## GPSM3 – G-protein-signaling modulator 3, Homo sapiens

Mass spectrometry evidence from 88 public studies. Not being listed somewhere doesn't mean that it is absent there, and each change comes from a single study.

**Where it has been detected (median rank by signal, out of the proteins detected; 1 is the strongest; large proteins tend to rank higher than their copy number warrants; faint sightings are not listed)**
- memory T cells  rank 850 of 5500 (1 study)
- blood neutrophils  rank 920 of 4000 (5 studies, 660 to 2400)
- naive T cells  rank 1100 of 5400 (1 study)
- chronic lymphocytic leukemia cells  rank 1100 of 4000 (2 studies)
- peripheral blood mononuclear cells  rank 1700 of 5900 (2 studies, 1300 to 2100)
- circulating osteoprogenitor cells  rank 1300 of 2900 (1 study)
- sputum  rank 1200 of 2600 (1 study)
- CD8+ T cells  rank 1300 of 2600 (1 study)
- platelets  rank 1500 of 3500 (3 studies, 960 to 2400)
- gastric tumor tissue immune cells  rank 1000 of 1600 (1 study)
- T cells  rank 1700 of 4200 (2 studies, 420 to 3000)
- monocyte-derived macrophages  rank 2000 of 5000 (6 studies, 1100 to 2700)
- CD4+ T cells  rank 1500 of 2700 (1 study)
- mobilized peripheral blood CD34+ cells  rank 2700 of 8300 (1 study)
- neutrophils  rank 1600 of 3000 (4 studies, 720 to 2000)
- white blood cells  rank 1400 of 2100 (2 studies, 340 to 2400)
- conventional CD4+ T cells  rank 1600 of 3000 (1 study)
- lymphoma cell lines  rank 2900 of 9100 (1 study)
- activated CD4+ T cells  rank 1800 of 3400 (1 study)
- monocytes  rank 1800 of 3400 (2 studies, 1300 to 2300)
- NB4 cells  rank 1900 of 3800 (1 study)
- induced regulatory T cells  rank 1800 of 3500 (1 study)
- MEG-01 cells  rank 2700 of 7300 (2 studies, 2500 to 2900)
- CD3+ T cells  rank 1800 of 3100 (1 study)
- leukemic stem/progenitor cells  rank 2900 of 7800 (1 study)
- THP-1 macrophages  rank 2300 of 4800 (6 studies, 1100 to 3400)
- low-density neutrophils  rank 1900 of 3100 (1 study)
- SET-2 cells  rank 2700 of 5900 (1 study)
- peripheral blood leukemia cells  rank 2700 of 5500 (1 study)
- thymus  rank 2000 of 3100 (1 study)
- MOLM-13 cells  rank 3200 of 7600 (2 studies, 2700 to 3700)
- HEL92.1.7 cells  rank 2900 of 5800 (1 study)
- THP-1 cells (Homo sapiens with Mycobacterium marinum)  rank 2100 of 3100 (1 study)
- microglia  rank 3200 of 7200 (1 study)
- peripheral blood AML blasts  rank 2800 of 5500 (1 study)
- UT-7 cells  rank 2900 of 5900 (1 study)
- regulatory T cells  rank 2100 of 3100 (1 study)
- macrophages  rank 2400 of 3900 (1 study)
- OCI-AML2 cells  rank 3100 of 6100 (1 study)
- AML blasts  rank 2800 of 5000 (1 study)
- U-937 cells  rank 2500 of 3700 (1 study)
- THP-1 cells  rank 3100 of 5600 (4 studies, 1400 to 4200)
- CD4+CCR6+ T cells  rank 3000 of 5000 (1 study)
- OCI-AML3 cells  rank 3100 of 5200 (2 studies, 2700 to 3600)
- colon  rank 3000 of 4800 (1 study)
- SD-1 cells  rank 3300 of 5700 (1 study)
- urinary bladder  rank 3000 of 4600 (1 study)
- THP-1 cells (Homo sapiens with Semliki Forest virus)  rank 3200 of 4900 (1 study)
- MM.1S cells  rank 3600 of 6200 (2 studies, 3200 to 4000)
- lung  rank 4200 of 8300 (2 studies, 4000 to 4500)
- iPSC-derived microglia  rank 3900 of 6700 (2 studies, 3600 to 4200)
- pelvis  rank 3700 of 5400 (1 study)
- Jurkat cells  rank 4400 of 7600 (4 studies, 3300 to 5800)
- CD8+ CAR-T cells  rank 4000 of 6400 (1 study)
- MV4-11 cells  rank 4500 of 8100 (2 studies, 3700 to 5300)
- Mono-Mac-6 cells  rank 3900 of 6000 (1 study)
- MM6 cells  rank 4000 of 5900 (1 study)
- head and neck squamous cell carcinoma tumor  rank 5000 of 9200 (1 study)
- SKM-1 cells  rank 4100 of 6000 (1 study)
- Ramos cells  rank 4400 of 6600 (1 study)
- cardiac endothelial cells  rank 5600 of 8400 (1 study)
- aortic endothelial cells  rank 5700 of 8600 (1 study)
- brain endothelial cells  rank 5800 of 8500 (1 study)
- lung endothelial cells  rank 5800 of 8500 (1 study)

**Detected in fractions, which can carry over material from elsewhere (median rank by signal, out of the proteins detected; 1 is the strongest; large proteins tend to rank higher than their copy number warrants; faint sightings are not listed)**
- regulatory T cells, extracellular vesicles  rank 240 of 840 (1 study)

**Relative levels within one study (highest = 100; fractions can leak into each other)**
- haematopoietic and lymphoid cancer cell lines 100, autonomic ganglia cancer cell lines 12, pleura cancer cell lines 8, biliary tract cancer cell lines 7, down to endometrium cancer cell lines 5
- SET-2 cells 100, HEL92.1.7 cells 85, UT-7 cells 78, THP-1 cells 78, down to HL-60 cells 5
- TALL-104 cells 100, COG-LL-356h cells 73, CCRF-SB cells 54, CCRF-HSB-2 cells 46, down to COG-LL-319h cells 13

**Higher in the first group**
- high-abundance-protein-depleted serum from adult humans | COVID-19 patients vs healthy controls | 1.3× (n=7)
- human JeKo-1 mantle cell lymphoma cells with CRISPR activation | CTL019 CAR-T cells (3 days) vs no CAR-T cells, non-targeting control | 2.1× (n=3)
- liver tissue of adults | autoimmune hepatitis vs metabolic dysfunction-associated steatotic liver disease | 1.8× (n=15)

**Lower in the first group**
- migrasomes purified from human 786-O renal carcinoma cells | ITM2B knockdown vs control | 1.6× (n=3)
- primary B cells isolated from human peripheral blood and cultured | EBV infection (2 days) vs uninfected | 1.7× (n=3)
- primary B cells isolated from human peripheral blood and cultured | EBV infection (4 days) vs uninfected | 3.1× (n=3)
- primary B cells isolated from human peripheral blood and cultured | EBV infection (7 days) vs uninfected | 3.2× (n=3)
- primary B cells isolated from human peripheral blood and cultured | EBV infection (14 days) vs uninfected | 3× (n=3)
- primary B cells isolated from human peripheral blood and cultured | EBV infection (28 days) vs uninfected | 2.5× (n=3)
- human iPSC-derived microglia-like cells | 1000 nM PTN vs untreated | 2.6× (n=4)

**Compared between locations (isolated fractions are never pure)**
- extracellular vesicles from conditioned medium of human Jurkat cells | 30,000 g pellet vs 10,000 g pellet | 3.6× higher (n=3)
- extracellular vesicles from conditioned medium of human Jurkat cells | 100,000 g pellet vs 10,000 g pellet | 9.5× higher (n=3)
- Homo sapiens | regulatory T cells vs conventional CD4+ T cells | 1.9× lower (n=3)

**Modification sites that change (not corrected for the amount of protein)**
- S35 phosphorylation (Q9Y4H4): washed blood platelets from healthy adult volunteers | CRP-XL (10 µg/ml, 5 min) vs resting | 1.5× lower (n=5)
- S35 phosphorylation (Q9Y4H4): human skin-derived mast cells cultured from skin | SCF (8 min) vs untreated | 1.6× lower (n=3)
- S35 phosphorylation (Q9Y4H4): human skin-derived mast cells cultured from skin | SCF (30 min) vs untreated | 2.5× lower (n=3)
- S35 phosphorylation (Q9Y4H4): human skin-derived mast cells cultured from foreskin tissue | SCF (8 min) vs untreated | 1.6× lower (n=3)
- S35 phosphorylation (Q9Y4H4): human skin-derived mast cells cultured from foreskin tissue | SCF (30 min) vs untreated | 2.5× lower (n=3)
- Y108 tyrosine phosphorylation (Q9Y4H4): human TMD8 B-cell lymphoma cells expressing analog-sensitive CSK-T266G | 3-IB-PP1 (120 min) vs DMSO | 1.9× lower (n=2)